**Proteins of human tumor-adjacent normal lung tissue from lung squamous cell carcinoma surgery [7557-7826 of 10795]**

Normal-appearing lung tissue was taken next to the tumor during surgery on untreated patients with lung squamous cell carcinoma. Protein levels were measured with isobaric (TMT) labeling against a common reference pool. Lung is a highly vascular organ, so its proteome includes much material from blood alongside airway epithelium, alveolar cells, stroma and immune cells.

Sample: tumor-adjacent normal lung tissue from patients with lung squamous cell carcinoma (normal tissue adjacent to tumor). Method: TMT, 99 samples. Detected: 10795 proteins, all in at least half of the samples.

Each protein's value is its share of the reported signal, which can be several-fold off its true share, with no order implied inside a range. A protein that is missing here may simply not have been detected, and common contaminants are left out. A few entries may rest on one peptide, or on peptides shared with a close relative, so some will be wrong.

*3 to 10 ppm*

| symbol | accession | protein name |
| --- | --- | --- |
| ABCA6 | Q8N139 | ATP-binding cassette sub-family A member 6 |
| ABHD4 | Q8TB40 | (Lyso)-N-acylphosphatidylethanolamine lipase |
| ABL2 | P42684 | Tyrosine-protein kinase ABL2 |
| ADAM8 | P78325 | Disintegrin and metalloproteinase domain-containing protein 8 |
| ADAMTS7 | Q9UKP4 | A disintegrin and metalloproteinase with thrombospondin motifs 7 |
| ADAP2 | Q9NPF8 | Arf-GAP with dual PH domain-containing protein 2 |
| ADCY9 | O60503 | Adenylate cyclase type 9 |
| ADGRE2 | Q9UHX3 | Adhesion G protein-coupled receptor E2 |
| ALG12 | Q9BV10 | Dol-P-Man:Man(7)GlcNAc(2)-PP-Dol alpha-1,6-mannosyltransferase |
| ANGPTL4 | Q9BY76 | Angiopoietin-related protein 4 |
| AP4E1 | Q9UPM8 | AP-4 complex subunit epsilon-1 |
| APBB1 | O00213 | Amyloid beta precursor protein binding family B member 1 |
| APOBEC3F | Q8IUX4 | DNA dC->dU-editing enzyme APOBEC-3F |
| ARF1 | P84077 | ADP-ribosylation factor 1 |
| ARL13B | Q3SXY8 | ADP-ribosylation factor-like protein 13B |
| ARSD | P51689 | Arylsulfatase D |
| ATAT1 | Q5SQI0 | Alpha-tubulin N-acetyltransferase 1 |
| ATP5MG | O75964 | ATP synthase F(0) complex subunit g, mitochondrial |
| ATP6V1B1 | P15313 | V-type proton ATPase subunit B, kidney isoform |
| B3GNT2 | Q9NY97 | N-acetyllactosaminide beta-1,3-N-acetylglucosaminyltransferase 2 |
| BANP | Q8N9N5 | Protein BANP |
| BCL11B | Q9C0K0 | B-cell lymphoma/leukemia 11B |
| BCL2L15 | Q5TBC7 | Bcl-2-like protein 15 |
| BCL7A | Q4VC05 | B-cell CLL/lymphoma 7 protein family member A |
| BLZF1 | Q9H2G9 | Golgin-45 |
| BNIP3L | O60238 | BCL2/adenovirus E1B 19 kDa protein-interacting protein 3-like |
| BRF1 | Q92994 | Transcription factor IIIB 90 kDa subunit |
| BTN2A1 | Q7KYR7 | Butyrophilin subfamily 2 member A1 |
| BTN3A1 | O00481 | Butyrophilin subfamily 3 member A1 |
| C9orf72 | Q96LT7 | Guanine nucleotide exchange factor C9orf72 |
| CA5B | Q9Y2D0 | Carbonic anhydrase 5B, mitochondrial |
| CA8 | P35219 | Carbonic anhydrase-related protein |
| CAMLG | P49069 | Guided entry of tail-anchored proteins factor CAMLG |
| CANT1 | Q8WVQ1 | Soluble calcium-activated nucleotidase 1 |
| CAPNS2 | Q96L46 | Calpain small subunit 2 |
| CCDC174 | Q6PII3 | Coiled-coil domain-containing protein 174 |
| CCDC85C | A6NKD9 | Coiled-coil domain-containing protein 85C |
| CCRL2 | O00421 | C-C chemokine receptor-like 2 |
| CDC34 | P49427 | Ubiquitin-conjugating enzyme E2 R1 |
| CDC42SE2 | Q9NRR3 | CDC42 small effector protein 2 |
| CDK14 | O94921 | Cyclin-dependent kinase 14 |
| CEP112 | Q8N8E3 | Centrosomal protein of 112 kDa |
| CFHR4 | Q92496 | Complement factor H-related protein 4 |
| CHN1 | P15882 | N-chimaerin |
| CHTF18 | Q8WVB6 | Chromosome transmission fidelity protein 18 homolog |
| CLDN3 | O15551 | Claudin-3 |
| CLDND1 | Q9NY35 | Claudin domain-containing protein 1 |
| CLK3 | P49761 | Dual specificity protein kinase CLK3 |
| CNOT8 | Q9UFF9 | CCR4-NOT transcription complex subunit 8 |
| COL21A1 | Q96P44 | Collagen alpha-1(XXI) chain |
| CRIPT | Q9P021 | Cysteine-rich PDZ-binding protein |
| DENND1C | Q8IV53 | DENN domain-containing protein 1C |
| DENND2A | Q9ULE3 | DENN domain-containing protein 2A |
| DESI1 | Q6ICB0 | Desumoylating isopeptidase 1 |
| DESI2 | Q9BSY9 | Deubiquitinase DESI2 |
| DGCR8 | Q8WYQ5 | Microprocessor complex subunit DGCR8 |
| DHX33 | Q9H6R0 | ATP-dependent RNA helicase DHX33 |
| DHX34 | Q14147 | Probable ATP-dependent RNA helicase DHX34 |
| DHX35 | Q9H5Z1 | Probable ATP-dependent RNA helicase DHX35 |
| DKK3 | Q9UBP4 | Dickkopf-related protein 3 |
| DLC1 | Q96QB1 | Rho GTPase-activating protein 7 |
| DNALI1 | O14645 | Axonemal dynein light intermediate polypeptide 1 |
| DNASE1L1 | P49184 | Deoxyribonuclease-1-like 1 |
| DUSP11 | O75319 | RNA/RNP complex-1-interacting phosphatase |
| EDRF1 | Q3B7T1 | Erythroid differentiation-related factor 1 |
| EFHC1 | Q5JVL4 | EF-hand domain-containing protein 1 |
| EMSY | Q7Z589 | BRCA2-interacting transcriptional repressor EMSY |
| ENSG00000213638 | ENSG00000213638 |  |
| ENSG00000285723 | ENSG00000285723 |  |
| EPHB3 | P54753 | Ephrin type-B receptor 3 |
| EZH1 | Q92800 | Histone-lysine N-methyltransferase EZH1 |
| F3 | P13726 | Tissue factor |
| FAM111A | Q96PZ2 | Serine protease FAM111A |
| FAM151B | Q6UXP7 | Protein FAM151B |
| FAM169A | Q9Y6X4 | Soluble lamin-associated protein of 75 kDa |
| FAM234A | Q9H0X4 | Protein FAM234A |
| FAM76A | Q8TAV0 | Protein FAM76A |
| FAM83D | Q9H4H8 | Protein FAM83D |
| FBH1 | Q8NFZ0 | F-box DNA helicase 1 |
| FCGR1A | P12314 | High affinity immunoglobulin gamma Fc receptor I |
| FCRL5 | Q96RD9 | Fc receptor-like protein 5 |
| FOS | P01100 | Protein c-Fos |
| FOXJ3 | Q9UPW0 | Forkhead box protein J3 |
| FOXO1 | Q12778 | Forkhead box protein O1 |
| FOXRED1 | Q96CU9 | FAD-dependent oxidoreductase domain-containing protein 1 |
| FZD1 | Q9UP38 | Frizzled-1 |
| GALNT12 | Q8IXK2 | Polypeptide N-acetylgalactosaminyltransferase 12 |
| GASK1B | Q6UWH4 | Golgi-associated kinase 1B |
| GDF15 | Q99988 | Growth/differentiation factor 15 |
| GDPD1 | Q8N9F7 | Lysophospholipase D GDPD1 |
| GLT8D1 | Q68CQ7 | Glycosyltransferase 8 domain-containing protein 1 |
| GNAO1 | P09471 | Guanine nucleotide-binding protein G(o) subunit alpha |
| GNPTAB | Q3T906 | N-acetylglucosamine-1-phosphotransferase subunits alpha/beta |
| GP1BA | P07359 | Platelet glycoprotein Ib alpha chain |
| GPM6A | P51674 | Neuronal membrane glycoprotein M6-a |
| GPR180 | Q86V85 | Integral membrane protein GPR180 |
| GPRIN1 | Q7Z2K8 | G protein-regulated inducer of neurite outgrowth 1 |
| GRAP | Q13588 | GRB2-related adapter protein |
| GRHL1 | Q9NZI5 | Grainyhead-like protein 1 homolog |
| GSDMB | Q8TAX9 | Gasdermin-B |
| GSTCD | Q8NEC7 | Glutathione S-transferase C-terminal domain-containing protein |
| GTF3C6 | Q969F1 | General transcription factor 3C polypeptide 6 |
| GZMM | P51124 | Granzyme M |
| HAPLN3 | Q96S86 | Hyaluronan and proteoglycan link protein 3 |
| HAUS7 | Q99871 | HAUS augmin-like complex subunit 7 |
| HELLS | Q9NRZ9 | Lymphoid-specific helicase |
| HEMK2 | Q9Y5N5 | Methyltransferase HEMK2 |
| HEPH | Q9BQS7 | Hephaestin |
| HEXIM2 | Q96MH2 | Protein HEXIM2 |
| HMG20B | Q9P0W2 | SWI/SNF-related matrix-associated actin-dependent regulator of chromatin subfamily E member 1-related |
| HYAL1 | Q12794 | Hyaluronidase-1 |
| IFT20 | Q8IY31 | Intraflagellar transport protein 20 homolog |
| IFT22 | Q9H7X7 | Intraflagellar transport protein 22 homolog |
| IGHV3-48 | P01763 | Immunoglobulin heavy variable 3-48 |
| IGHV3-74 | A0A0B4J1X5 | Immunoglobulin heavy variable 3-74 |
| INHBA | P08476 | Inhibin beta A chain |
| ITGA7 | Q13683 | Integrin alpha-7 |
| ITGA9 | Q13797 | Integrin alpha-9 |
| ITM2C | Q9NQX7 | Integral membrane protein 2C |
| JADE2 | Q9NQC1 | E3 ubiquitin-protein ligase Jade-2 |
| KDM1B | Q8NB78 | Lysine-specific histone demethylase 2 |
| KIAA0586 | Q9BVV6 | Protein TALPID3 |
| KLHL11 | Q9NVR0 | Kelch-like protein 11 |
| KLHL26 | Q53HC5 | Kelch-like protein 26 |
| KLK10 | O43240 | Kallikrein-10 |
| KNOP1 | Q1ED39 | Lysine-rich nucleolar protein 1 |
| LPCAT4 | Q643R3 | Lysophospholipid acyltransferase LPCAT4 |
| LRIF1 | Q5T3J3 | Ligand-dependent nuclear receptor-interacting factor 1 |
| LRP10 | Q7Z4F1 | Low-density lipoprotein receptor-related protein 10 |
| LRRC32 | Q14392 | Transforming growth factor beta activator LRRC32 |
| MAP1LC3A | Q9H492 | Microtubule-associated protein 1 light chain 3 alpha |
| MED31 | Q9Y3C7 | Mediator of RNA polymerase II transcription subunit 31 |
| METTL17 | Q9H7H0 | Ribosome assembly protein METTL17, mitochondrial |
| METTL5 | Q9NRN9 | rRNA N(6)-adenosine-methyltransferase METTL5 |
| MLX | Q9UH92 | Max-like protein X |
| MPEG1 | Q2M385 | Macrophage-expressed gene 1 protein |
| MRPL33 | O75394 | Large ribosomal subunit protein bL33m |
| MSL3 | Q8N5Y2 | MSL complex subunit 3 |
| MTHFS | P49914 | 5-formyltetrahydrofolate cyclo-ligase |
| MYL2 | P10916 | Myosin regulatory light chain 2, ventricular/cardiac muscle isoform |
| NAA40 | Q86UY6 | N-alpha-acetyltransferase 40 |
| NABP2 | Q9BQ15 | SOSS complex subunit B1 |
| NBR1 | Q14596 | Next to BRCA1 gene 1 protein |
| NDUFA11 | Q86Y39 | NADH dehydrogenase [ubiquinone] 1 alpha subcomplex subunit 11 |
| NDUFAF8 | A1L188 | NADH dehydrogenase [ubiquinone] 1 alpha subcomplex assembly factor 8 |
| NEK4 | P51957 | Serine/threonine-protein kinase Nek4 |
| NIN | Q8N4C6 | Ninein |
| NOPCHAP1 | Q8N5I9 | NOP protein chaperone 1 |
| NRDE2 | Q9H7Z3 | Nuclear exosome regulator NRDE2 |
| NSA2 | O95478 | Ribosome biogenesis protein NSA2 homolog |
| ORAI1 | Q96D31 | Calcium release-activated calcium channel protein 1 |
| OSGEPL1 | Q9H4B0 | tRNA N6-adenosine threonylcarbamoyltransferase, mitochondrial |
| OSTM1 | Q86WC4 | Osteopetrosis-associated transmembrane protein 1 |
| PABIR2 | Q7Z309 | PABIR family member 2 |
| PAM | P19021 | Peptidyl-glycine alpha-amidating monooxygenase |
| PARP2 | Q9UGN5 | Poly [ADP-ribose] polymerase 2 |
| PBK | Q96KB5 | Lymphokine-activated killer T-cell-originated protein kinase |
| PDF | Q9HBH1 | Peptide deformylase, mitochondrial |
| PDSS2 | Q86YH6 | All trans-polyprenyl-diphosphate synthase PDSS2 |
| PGGHG | Q32M88 | Protein-glucosylgalactosylhydroxylysine glucosidase |
| PLCXD3 | Q63HM9 | PI-PLC X domain-containing protein 3 |
| PLD2 | O14939 | Phospholipase D2 |
| PLEKHG1 | Q9ULL1 | Pleckstrin homology domain-containing family G member 1 |
| PMF1 | Q6P1K2 | Polyamine-modulated factor 1 |
| POLG2 | Q9UHN1 | DNA polymerase subunit gamma-2 |
| POLR2F | P61218 | DNA-directed RNA polymerases I, II, and III subunit RPABC2 |
| POU2F1 | P14859 | POU domain, class 2, transcription factor 1 |
| PPM1B | O75688 | Protein phosphatase 1B |
| PPM1M | Q96MI6 | Protein phosphatase 1M |
| PPP1R1B | Q9UD71 | Protein phosphatase 1 regulatory subunit 1B |
| PPP4R3B | Q5MIZ7 | Serine/threonine-protein phosphatase 4 regulatory subunit 3B |
| PRDM2 | Q13029 | PR domain zinc finger protein 2 |
| PRIM2 | P49643 | DNA primase large subunit |
| PRKAA2 | P54646 | 5'-AMP-activated protein kinase catalytic subunit alpha-2 |
| PRKD3 | O94806 | Serine/threonine-protein kinase D3 |
| PRMT7 | Q9NVM4 | Protein arginine N-methyltransferase 7 |
| PTP4A1 | Q93096 | Protein tyrosine phosphatase type IVA 1 |
| PXDC1 | Q5TGL8 | PX domain-containing protein 1 |
| R3HDM2 | Q9Y2K5 | R3H domain-containing protein 2 |
| RAB20 | Q9NX57 | Ras-related protein Rab-20 |
| RAD17 | O75943 | Cell cycle checkpoint protein RAD17 |
| RAD9A | Q99638 | Cell cycle checkpoint control protein RAD9A |
| RAP1GAP2 | Q684P5 | Rap1 GTPase-activating protein 2 |
| RAP2A | P10114 | Ras-related protein Rap-2a |
| RERG | Q96A58 | Ras-related and estrogen-regulated growth inhibitor |
| RGS12 | O14924 | Regulator of G-protein signaling 12 |
| RIPOR2 | Q9Y4F9 | Rho family-interacting cell polarization regulator 2 |
| RNF149 | Q8NC42 | E3 ubiquitin-protein ligase RNF149 |
| RNF220 | Q5VTB9 | E3 ubiquitin-protein ligase RNF220 |
| RP9 | Q8TA86 | Retinitis pigmentosa 9 protein |
| RPAP2 | Q8IXW5 | Putative RNA polymerase II subunit B1 CTD phosphatase RPAP2 |
| RPS6KC1 | Q96S38 | Ribosomal protein S6 kinase delta-1 |
| RUNX3 | Q13761 | Runt-related transcription factor 3 |
| RYBP | Q8N488 | RING1 and YY1-binding protein |
| S100A1 | P23297 | Protein S100-A1 |
| SACS | Q9NZJ4 | Sacsin |
| SCARB1 | Q8WTV0 | Scavenger receptor class B member 1 |
| SDK2 | Q58EX2 | Protein sidekick-2 |
| SECISBP2 | Q96T21 | Selenocysteine insertion sequence-binding protein 2 |
| SEMA3C | Q99985 | Semaphorin-3C |
| SGCB | Q16585 | Beta-sarcoglycan |
| SH3RF1 | Q7Z6J0 | E3 ubiquitin-protein ligase SH3RF1 |
| SHE | Q5VZ18 | SH2 domain-containing adapter protein E |
| SIGMAR1 | Q99720 | Sigma non-opioid intracellular receptor 1 |
| SIRT6 | Q8N6T7 | NAD-dependent protein deacylase sirtuin-6 |
| SLC1A1 | P43005 | Excitatory amino acid transporter 3 |
| SLC2A5 | P22732 | Solute carrier family 2, facilitated glucose transporter member 5 |
| SLC39A8 | Q9C0K1 | Metal cation symporter ZIP8 |
| SLC9A6 | Q92581 | Sodium/hydrogen exchanger 6 |
| SMIM1 | B2RUZ4 | Small integral membrane protein 1 |
| SNAP47 | Q5SQN1 | Synaptosomal-associated protein 47 |
| SNX21 | Q969T3 | Sorting nexin-21 |
| SPRED1 | Q7Z699 | Sprouty-related, EVH1 domain-containing protein 1 |
| SREK1IP1 | Q8N9Q2 | Protein SREK1IP1 |
| STAMBPL1 | Q96FJ0 | AMSH-like protease |
| STK17A | Q9UEE5 | Serine/threonine-protein kinase 17A |
| STN1 | Q9H668 | CST complex subunit STN1 |
| SURF2 | Q15527 | Surfeit locus protein 2 |
| TAB2 | Q9NYJ8 | TGF-beta-activated kinase 1 and MAP3K7-binding protein 2 |
| TAF5L | O75529 | TAF5-like RNA polymerase II p300/CBP-associated factor-associated factor 65 kDa subunit 5L |
| TASP1 | Q9H6P5 | Threonine aspartase 1 |
| TBC1D8 | O95759 | TBC1 domain family member 8 |
| TC2N | Q8N9U0 | Tandem C2 domains nuclear protein |
| TCF12 | Q99081 | Transcription factor 12 |
| TEAD3 | Q99594 | Transcriptional enhancer factor TEF-5 |
| TENT4B | Q8NDF8 | Terminal nucleotidyltransferase 4B |
| TFB2M | Q9H5Q4 | Dimethyladenosine transferase 2, mitochondrial |
| THAP4 | Q8WY91 | Peroxynitrite isomerase THAP4 |
| TICAM1 | Q8IUC6 | TIR domain-containing adapter molecule 1 |
| TMEM147 | Q9BVK8 | BOS complex subunit TMEM147 |
| TMEM161A | Q9NX61 | Transmembrane protein 161A |
| TMEM237 | Q96Q45 | Transmembrane protein 237 |
| TNNC1 | P63316 | Troponin C, slow skeletal and cardiac muscles |
| TNRC6A | Q8NDV7 | Trinucleotide repeat-containing gene 6A protein |
| TNRC6C | Q9HCJ0 | Trinucleotide repeat-containing gene 6C protein |
| TPX2 | Q9ULW0 | Targeting protein for Xklp2 |
| TRAPPC6A | O75865 | Trafficking protein particle complex subunit 6A |
| TRERF1 | Q96PN7 | Transcriptional-regulating factor 1 |
| TRIM68 | Q6AZZ1 | E3 ubiquitin-protein ligase TRIM68 |
| TRMT10A | Q8TBZ6 | tRNA methyltransferase 10 homolog A |
| TRMT44 | Q8IYL2 | Probable tRNA (uracil-O(2)-)-methyltransferase |
| TSEN15 | Q8WW01 | tRNA-splicing endonuclease subunit Sen15 |
| TSR3 | Q9UJK0 | 18S rRNA aminocarboxypropyltransferase |
| TWSG1 | Q9GZX9 | Twisted gastrulation protein homolog 1 |
| TYW5 | A2RUC4 | tRNA wybutosine-synthesizing protein 5 |
| UBE2S | Q16763 | Ubiquitin-conjugating enzyme E2 S |
| UBTD1 | Q9HAC8 | Ubiquitin domain-containing protein 1 |
| UBXN2B | Q14CS0 | UBX domain-containing protein 2B |
| UGGT2 | Q9NYU1 | UDP-glucose:glycoprotein glucosyltransferase 2 |
| UNKL | Q9H9P5 | Putative E3 ubiquitin-protein ligase UNKL |
| UPRT | Q96BW1 | Uracil phosphoribosyltransferase homolog |
| UQCC3 | Q6UW78 | Ubiquinol-cytochrome-c reductase complex assembly factor 3 |
| UTP11 | Q9Y3A2 | Probable U3 small nucleolar RNA-associated protein 11 |
| VEGFA | P15692 | Vascular endothelial growth factor A, long form |
| VPS54 | Q9P1Q0 | Vacuolar protein sorting-associated protein 54 |
| XPA | P23025 | DNA repair protein complementing XP-A cells |
| XPO6 | Q96QU8 | Exportin-6 |
| ZBTB16 | Q05516 | Zinc finger and BTB domain-containing protein 16 |
| ZC3H12C | Q9C0D7 | Probable ribonuclease ZC3H12C |
| ZDHHC20 | Q5W0Z9 | Palmitoyltransferase ZDHHC20 |
| ZFAND3 | Q9H8U3 | AN1-type zinc finger protein 3 |
| ZFYVE9 | O95405 | Zinc finger FYVE domain-containing protein 9 |
| ZHX1 | Q9UKY1 | Zinc fingers and homeoboxes protein 1 |
| ZNF131 | P52739 | Zinc finger protein 131 |
| ZNF280C | Q8ND82 | Zinc finger protein 280C |
| ZNF384 | Q8TF68 | Zinc finger protein 384 |
| ZNF460 | Q14592 | Zinc finger protein 460 |
| ZNF48 | Q96MX3 | Zinc finger protein 48 |
| ZNF532 | Q9HCE3 | Zinc finger protein 532 |
| ZNHIT2 | Q9UHR6 | Zinc finger HIT domain-containing protein 2 |